Chlamydomonas reinhardtii CHLRE_03g145247v5 (Uncharacterized protein)

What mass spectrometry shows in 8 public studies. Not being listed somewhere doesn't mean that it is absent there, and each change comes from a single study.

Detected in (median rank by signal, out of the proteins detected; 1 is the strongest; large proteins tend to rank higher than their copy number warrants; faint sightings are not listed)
cultured cells | no. 1500 of 3400 (7 studies, 870 to 4000)

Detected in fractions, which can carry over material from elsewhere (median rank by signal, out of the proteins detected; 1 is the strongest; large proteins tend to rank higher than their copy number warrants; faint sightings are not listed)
thylakoids, BN-PAGE gel region | no. 160 of 820 (1 study)

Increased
very low CO2 (24 h) vs high CO2, in wild type [Chlamydomonas reinhardtii CC-4349 cells grown photoautotrophically]: 1.6x (n=6)